**Nalf1, NALCN channel auxiliary factor 1, Mus musculus [Q8CCS2]**

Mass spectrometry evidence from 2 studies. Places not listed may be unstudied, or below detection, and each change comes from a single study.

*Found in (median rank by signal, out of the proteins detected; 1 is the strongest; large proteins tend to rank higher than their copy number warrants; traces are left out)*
calvaria	rank 750 of 4600 (1 study)
pelvis	rank 2300 of 6100 (1 study)
forearm bone	rank 2700 of 6400 (1 study)

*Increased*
mouse CD8 T cells activated and expanded in culture for 8 days | Dot1l knockout vs wild type | 1.5-fold (n=4)